**proA Gamma-glutamyl phosphate reductase in Mycolicibacterium smegmatis**

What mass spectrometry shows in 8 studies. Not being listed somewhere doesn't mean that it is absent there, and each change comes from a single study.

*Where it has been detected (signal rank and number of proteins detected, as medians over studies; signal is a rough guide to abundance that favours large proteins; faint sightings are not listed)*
  cultured cells  rank 590 of 2800 (7 studies, 420 to 890)

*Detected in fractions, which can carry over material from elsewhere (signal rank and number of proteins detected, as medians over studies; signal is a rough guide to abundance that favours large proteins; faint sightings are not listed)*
  cultured cells, soluble fraction  rank 300 of 1600 (1 study)

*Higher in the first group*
  Mycolicibacterium smegmatis mc2155 wild-type cultures; zinc-limited vs zinc-replete medium: 5× (n=3)